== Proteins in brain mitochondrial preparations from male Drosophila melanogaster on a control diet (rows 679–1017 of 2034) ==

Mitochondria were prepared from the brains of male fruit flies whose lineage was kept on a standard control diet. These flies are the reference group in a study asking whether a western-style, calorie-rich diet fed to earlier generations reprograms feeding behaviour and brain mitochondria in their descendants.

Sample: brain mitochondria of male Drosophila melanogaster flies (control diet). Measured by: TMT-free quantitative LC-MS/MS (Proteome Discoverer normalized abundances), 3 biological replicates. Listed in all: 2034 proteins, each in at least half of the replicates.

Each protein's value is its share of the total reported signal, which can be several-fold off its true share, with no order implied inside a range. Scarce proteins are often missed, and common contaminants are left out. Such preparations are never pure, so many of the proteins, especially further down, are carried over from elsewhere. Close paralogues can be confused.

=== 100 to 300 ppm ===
  14-3-3 protein epsilon (14-3-3epsilon)
  Haloacid dehalogenase-like hydrolase domain-containing protein 2 (15010468)
  26-29kD-proteinase (26-29-p)
  Drebrin-like protein (Abp1)
  Adult cuticle protein 65Aa (Acp65Aa)
  Adenylosuccinate synthetase (Adss)
  Adenylate kinase 1 (Ak1)
  Catenin alpha (alpha-Cat)
  Coatomer subunit alpha (alphaCOP)
  Aluminum tubes, isoform G (alt)
  Complex I-9kD (anon-EST:Posey214)
  LD45254p (anon-WO0118547.398)
  GM09977p (anon-WO0172774.138)
  Acidic leucine-rich nuclear phosphoprotein 32 family member A (Anp32a)
  Activator of SUMO 1 (Aos1)
  AP complex subunit sigma (AP-2sigma)
  Xaa-Pro aminopeptidase ApepP (ApepP)
  Aralar1, isoform F (aralar1)
  Arginine kinase 1 (Argk1)
  Actin-related protein 2/3 complex subunit (Arpc1)
  Actin-related protein 2/3 complex subunit 2 (Arpc2)
  Serrate RNA effector molecule homolog (Ars2)
  Uncharacterized protein, isoform C (BcDNA:RE30346)
  RH09070p (BcDNA:RH09070)
  Blue cheese (bchs)
  RNA helicase (bel)
  4-alpha-glucanotransferase (BEST:GH22856)
  Coatomer subunit beta (betaCOP)
  TA01656p1 (BVR)
  Chromatin assembly factor 1 p55 subunit (Caf1-55)
  Carbonic anhydrase (CAH7)
  Apoptosis inhibitor 5 homolog (cass)
  LD36501p (CC4)
  Cdc42 homolog (Cdc42)
  Moesin/ezrin/radixin homolog 1 (Cdep)
  Aldose 1-epimerase (CG12562)
  Uncharacterized protein, isoform G (CG12852)
  BolA-like protein DDB_G0274169 (CG13621)
  Uncharacterized protein, isoform E (CG14091)
  GEO02462p1 (CG31808-RC)
  Dolichyl-diphosphooligosaccharide--protein glycosyltransferase subunit 1 (CG5364)
  Eukaryotic initiation factor 4A-III (CG7483)
  Uncharacterized protein, isoform A (cg7903)
  FI15226p1 (CG8446-RE)
  UPF0389 protein CG9231 (CG9231)
  CDGSH iron-sulfur domain protein (Cisd)
  Casein kinase II subunit beta (CkIIbeta)
  Clathrin light chain (Clc)
  ATP-dependent Clp protease proteolytic subunit (ClpP)
  Collagen alpha-1(IV) chain (Col4a1)
  F-actin-capping protein subunit beta (cpb)
  Protein couch potato (cpo)
  Cleavage and polyadenylation specificity factor subunit 5 (Cpsf5)
  GH09241p (CT19169)
  GH07301p (CT9987)
  Cytoplasmic FMR1-interacting protein (Cyfip)
  Cytochrome b5 (Cyt-b5)
  Disabled, isoform F (Dab)
  DEAD-box helicase Dbp80 (Dbp80)
  Protein dj-1beta (dj-1beta)
  Uncharacterized protein, isoform A (Dmel\CG10226)
  Farnesoic acid O-methyl transferase domain-containing protein (Dmel\CG10527)
  Guanylate kinase (Dmel\CG11811)
  Uncharacterized protein, isoform C (Dmel\CG11883)
  GH15213p (Dmel\CG12065)
  FI02944p (Dmel\CG12926)
  GEO09659p1 (Dmel\CG13220)
  Obg-like ATPase 1 (Dmel\CG1354)
  Nodal modulator 3 (Dmel\CG1371)
  Endoplasmic reticulum transmembrane protein (Dmel\CG13887)
  RH48101p (Dmel\CG17121)
  SD04017p (Dmel\CG1902)
  Uncharacterized protein, isoform B (Dmel\CG2269)
  SAXO downstream of blistered (Dmel\CG30069)
  FI18814p1 (Dmel\CG32017)
  Trans-1,2-dihydrobenzene-1,2-diol dehydrogenase (Dmel\CG3609)
  Uncharacterized protein, isoform B (Dmel\CG4577)
  Uncharacterized protein, isoform B (Dmel\CG4829)
  116 kDa U5 small nuclear ribonucleoprotein component (Dmel\CG4849)
  Protein phosphatase methylesterase 1 (Dmel\CG5068)
  GlcNAc kinase (Dmel\CG6218)
  Adipose-secreted signaling protein (Dmel\CG6983)
  Spermathreecae, isoform F (Dmel\CG7956)
  Alpha-galactosidase (Dmel\CG7997)
  LD35843p (Dmel\CG8187)
  FI18258p1 (Dmel\CG8500)
  GH17516p (Dmel\CG8768)
  Uncharacterized protein, isoform B (Dmel\CG8861)
  Uncharacterized protein (Dmel\CG9150)
  RH17287p (Dmel\CG9360)
  Uncharacterized protein, isoform G (Dmel\CG9813)
  RE45066p (Dmel\CG9896)
  DnaJ protein homolog 1 (DnaJ-1)
  Putative peptidyl-prolyl cis-trans isomerase dodo (dod)
  Death resistor Adh domain containing target, isoform C (Drat)
  Growth factor receptor-bound protein 2 (drk)
  Down syndrome cell adhesion molecule 1, isoform E (Dscam1)
  Down syndrome cell adhesion molecule 2, isoform P (Dscam2)
  Dorsal switch protein 1, isoform F (Dsp1)
  isoform A (Eb1)
  Ejaculatory bulb-specific protein 3 (EbpIII)
  Probable elongation factor 1-delta (eEF1delta)
  SD06560p (EG:22E5.5)
  Eukaryotic translation initiation factor eIF1 (eIF1)
  Eukaryotic translation initiation factor 3 subunit B (eIF3b)
  Eukaryotic translation initiation factor 3 subunit C (eIF3c)
  Eukaryotic translation initiation factor 3 subunit D-1 (eIF3d1)
  Eukaryotic translation initiation factor 3 subunit E (eIF3e)
  Eukaryotic initiation factor 4B (eIF4B)
  Eukaryotic translation initiation factor 4G1, isoform B (eIF4G1)
  Elongin B (EloB)
  Endosulfine, isoform A (endos)
  LD45603p (EP(3)3622)
  Eukaryotic translation release factor 3, isoform A (eRF3)
  Endoplasmic reticulum protein 44, isoform A (ERp44)
  Esterase-6 (Est-6)
  Protein anoxia up-regulated (fau)
  Adrenodoxin-like protein 2, mitochondrial (Fdx2)
  Ferrochelatase, mitochondrial (FeCh)
  FI19014p1 (Fim)
  Factor of interpulse interval (fipi)
  Female sterile (1) homeotic, isoform G (fs(1)h)
  GH11113p (Galk)
  Trifunctional purine biosynthetic protein adenosine-3 (Gart)
  Transporter (Gat)
  Glucosidase II subunit alpha (GCS2alpha)
  Enhancer of mRNA-decapping protein 4 homolog (Ge-1)
  Putative hydroxypyruvate isomerase (Gip)
  Bifunctional glutamate/proline--tRNA ligase (GluProRS)
  Glycine--tRNA ligase (GlyRS)
  EG:25E8.1 protein (GRP170)
  Granny smith, isoform F (grsm)
  Probable maleylacetoacetate isomerase 2 (GstZ2)
  Head-specific guanylate cyclase (Gycalpha99B)
  Guanylate cyclase (Gycbeta100B)
  Membrane-associated protein Hem (Hem)
  HemK methyltransferase 1, isoform A (HemK1)
  Hephaestus, isoform Y (heph)
  Phosphotransferase (Hex-C)
  Beta-N-acetylhexosaminidase (Hexo2)
  Protein henna (Hn)
  FI04465p (hoe1)
  Protein hook (hook)
  Heterogeneous nuclear ribonucleoprotein 87F (Hrb87F)
  Heat shock protein 27 (Hsp27)
  RE23625p (HspB8)
  Insulin-degrading enzyme (Ide)
  Sodium- and chloride-dependent GABA transporter ine (ine)
  Inositol-3-phosphate synthase (Inos)
  Innexin inx2 (Inx2)
  Importin subunit alpha (Kap-alpha3)
  Krueppel homolog 2 (Kr-h2)
  L-2-hydroxyglutarate dehydrogenase, mitochondrial (L2HGDH)
  Lamin-C (LamC)
  Laminin subunit beta-1 (LanB1)
  Mitochondrial proton/calcium exchanger protein (Letm1)
  Lingerer, isoform K (lig)
  Alpha-mannosidase (LManII)
  Larval serum protein 2 (Lsp2)
  Protein lava lamp (lva)
  Transmembrane GTPase Marf (Marf)
  Misexpression suppressor of KSR 2, isoform B (MESK2)
  FI19380p1 (mfas)
  Mitochondrial import receptor subunit TOM22 homolog (mge)
  Megalin, isoform A (mgl)
  Metabotropic glutamate receptor (mGluR)
  Prefoldin subunit 3 (mgr)
  Myosin heavy chain, muscle (Mhc)
  Muscle LIM protein Mlp84B (Mlp84B)
  Protein Mo25 (Mo25)
  Moesin/ezrin/radixin homolog 1 (Moe)
  Muscle-specific protein 20 (Mp20)
  Mitochondrial-processing peptidase subunit alpha (Mppa)
  GM03767p (mRpL12)
  LD12946p (MSBP)
  CTTNBP2 N-terminal-like protein (Naus)
  NADH dehydrogenase (Ubiquinone) 13 kDa B subunit (ND-13B)
  Acyl carrier protein (ND-ACP)
  Complex I-B15 (ND-B15)
  NADH dehydrogenase [ubiquinone] 1 alpha subcomplex subunit 12 (ND-B17.2)
  HL01062p (nebu)
  RNA-binding protein spenito (nito)
  Sodium/potassium-transporting ATPase subunit beta-2 (nrv2)
  Vesicle-fusing ATPase 2 (Nsf2)
  Nuclear pore complex protein Nup214 (Nup214)
  Protein nervous wreck (nwk)
  GEO08224p1 (Obp56e)
  Dolichyl-diphosphooligosaccharide--protein glycosyltransferase subunit 2 (OstDelta)
  NSFL1 cofactor p47 (p47)
  Pyrroline-5-carboxylate reductase (P5cr)
  Patj homolog (Patj)
  Protein-L-isoaspartate(D-aspartate) O-methyltransferase (Pcmt)
  Phosphodiesterase (Pde1c)
  Phosphodiesterase (Pde6)
  Luciferin 4-monooxygenase (pdgy)
  Pyridoxal kinase (Pdxk)
  Leukotriene A(4) hydrolase (pepCG10602)
  Phosphoribosylformylglycinamidine synthase (Pfas)
  6-phosphogluconate dehydrogenase, decarboxylating (Pgd)
  Phosphatidylinositol 4-phosphate 5-kinase at 59B, isoform I (PIP5K59B)
  Calcium-transporting ATPase (PMCA)
  Serine/threonine-protein phosphatase alpha-2 isoform (Pp1-87B)
  Serine/threonine-protein phosphatase alpha-1 isoform (Pp1alpha-96A)
  Serine/threonine-protein phosphatase 2B catalytic subunit 2 (Pp2B-14D)
  Phosphopantothenoylcysteine synthetase, isoform C (Ppcs)
  Papilin (Ppn)
  tyrosinase (PPO1)
  Proteasome subunit alpha type-2 (Prosalpha2)
  Proteasome subunit beta (Prosbeta1)
  Proteasome subunit beta (Prosbeta4)
  Proteasome subunit beta type-4 (Prosbeta7)
  Tyrosine-protein phosphatase non-receptor type 9 (Ptpmeg2)
  Trehalose 6-phosphate phosphatase (Q9VM18)
  MICOS complex subunit MIC13 homolog QIL1 (QIL1)
  GH05812p (qkr58E-1)
  Quaking related 58E-2, isoform A (qkr58E-2)
  isoform B (Rab32)
  Ras-related protein Rab6 (Rab6)
  Ras-related protein Rab7 (Rab7)
  Ras-related protein Rap1 (Rap1)
  isoform B (Rbp1-like)
  Eye-specific diacylglycerol kinase (rdgA)
  Retinal degeneration B, isoform J (rdgB)
  Rho GDP-dissociation inhibitor 3 (RhoGDI)
  GrpE protein homolog, mitochondrial (Roe1)
  Large ribosomal subunit protein uL13 (RpL13A)
  Large ribosomal subunit protein uL22 (RpL17)
  FI01658p (RpL23A)
  Large ribosomal subunit protein eL36 (RpL36)
  IP17351p (RpL36A)
  Large ribosomal subunit protein eL38 (RpL38)
  26S proteasome non-ATPase regulatory subunit 4 (Rpn10)
  Probable 26S proteasome non-ATPase regulatory subunit 3 (Rpn3)
  26S proteasome non-ATPase regulatory subunit 6 (Rpn7)
  Small ribosomal subunit protein eS21 (RpS21)
  RE39606p (Rsf1)
  MORN repeat-containing protein 4 homolog (rtp)
  BcDNA.GH08312 (Sap-r)
  Synapse-associated protein 47kD, isoform L (Sap47)
  LD32469p (SC35)
  Wiskott-Aldrich syndrome protein family member (SCAR)
  Scribble, isoform L (scrib)
  Succinate dehydrogenase cytochrome b560 subunit, mitochondrial (SdhC)
  GH07711p (sds22)
  Pyrimidodiazepine synthase (se)
  Protein SEC13 homolog (Sec13)
  Protein SET (Set)
  Sideroflexin-1-3 (Sfxn1-3)
  Protein alan shepard (shep)
  GEO01111p1 (SkpA)
  Titin (sls)
  Small nuclear ribonucleoprotein-associated protein B (SmB)
  Probable small nuclear ribonucleoprotein Sm D2 (SmD2)
  Spermine synthase, isoform C (Sms)
  Protein singed (sn)
  Synaptosomal-associated protein (Snap24)
  Short neuropeptide F (sNPF)
  Probable small nuclear ribonucleoprotein G (SNRPG)
  Sorting nexin 6, isoform B (Snx6)
  FI01422p (Spn43Ab)
  Calcium-transporting ATPase (SPoCk)
  LP03547p (Srlp)
  Translocon-associated protein subunit beta (SsRbeta)
  Jak pathway signal transduction adaptor molecule (Stam)
  IP15825p (Stoml2)
  Heterochromatin protein 1 (Su(var)205)
  Carboxypeptidase D (svr)
  Syncrip, isoform J (Syp)
  Synaptotagmin 7, isoform A (Syt7)
  Probable transaldolase (Taldo)
  LD34461p (Tom20)
  FI03495p (Tom70)
  DNA topoisomerase 2 (Top2)
  GEO07854p1 (TpnC25D)
  Trailer hitch, isoform H (tral)
  Heat shock protein 75 kDa, mitochondrial (Trap1)
  Transient receptor potential protein (trp)
  Component 3 of promoter of RISC (trsn)
  Tetraspanin (Tsp5D)
  Tetraspanin (Tsp66E)
  Tetraspanin (Tsp96F)
  Turtle, isoform J (tutl)
  Tyrosine--tRNA ligase (TyrRS)
  Ubiquilin-like protein (Ubqn)
  UDP-glucose:glycoprotein glucosyltransferase (Uggt)
  RutC family protein UK114 (UK114)
  Methionine aminopeptidase 2 (und)
  Cytochrome b-c1 complex subunit 6 (UQCR-11)
  Uroporphyrinogen decarboxylase (Urod)
  Ubiquitin carboxyl-terminal hydrolase (Usp14)
  Ubiquitin carboxyl-terminal hydrolase 7 (Usp7)
  Valyl-tRNA synthetase (ValRS)
  Vesicular GABA transporter (VGAT)
  V-type proton ATPase subunit a (Vha100-1)
  V-type proton ATPase subunit (VhaM9.7-a)
  Vacuolar protein sorting-associated protein 29 (Vps29)
  LD34211p (Ykt6)
  PDZ and LIM domain protein Zasp (Zasp52)

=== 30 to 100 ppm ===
  Abelson interacting protein, isoform D (Abi)
  Armadillo segment polarity protein (arm)
  Babos, isoform A (babos)
  Brahma associated protein 55kD (Bap55)
  BcDNA.GH02439 (BcDNA.GH02439)
  GEO08457p1 (BcDNA:RH70879)
  Phenylalanine--tRNA ligase beta subunit (beta-PheRS)
  Uncharacterized protein, isoform T (CG3950)
  Division abnormally delayed protein (dally)
  Dynactin subunit 1 (DCTN1-p150)
  Aromatic-L-amino-acid decarboxylase (Ddc)
  Uncharacterized protein (Dmel\CG14961)
  GH22690p (Dmel\CG1909)
  Uncharacterized protein, isoform B (Dmel\CG7888)
  Glyoxylate reductase/hydroxypyruvate reductase (Dmel\CG9331)
  Uncharacterized protein, isoform G (EG:9D2.2)
  Eukaryotic translation initiation factor 4C (eIF1A)
  Endonuclease G inhibitor, isoform A (EndoGI)
  Ergic53, isoform A (ergic53)
  Serine/threonine-protein phosphatase (flw)
  Gilgamesh, isoform L (gish)
  Locomotion-related protein Hikaru genki (hig)
  Ion transport peptide, isoform C (ITP)
  Lachesin (Lac)
  Limpet, isoform J (Lmpt)
  Longitudinals lacking protein-like (lolal)
  Nucleoprotein TPR (Mgtor)
  N(Alpha)-acetyltransferase 15/16, isoform A (Naa15-16)
  Sodium chloride cotransporter 69, isoform E (Ncc69)
  Protein NipSnap (Nipsnap)
  Phosphoserine aminotransferase (Psat)
  Quemao, isoform A (qm)
  Large ribosomal subunit protein eL24 (RpL24)
  60S ribosomal protein L34 (RpL34b)
  small monomeric GTPase (Sar1)
  Protein O-GlcNAc transferase (sxc)
  AT01533p (Tmem214)
  Tetratricopeptide repeat domain 7, isoform A (Ttc7)
  Vesicle-fusing ATPase (Vps4)
  RE12101p (WASp)
  WD repeat-containing protein 37 (Wdr37)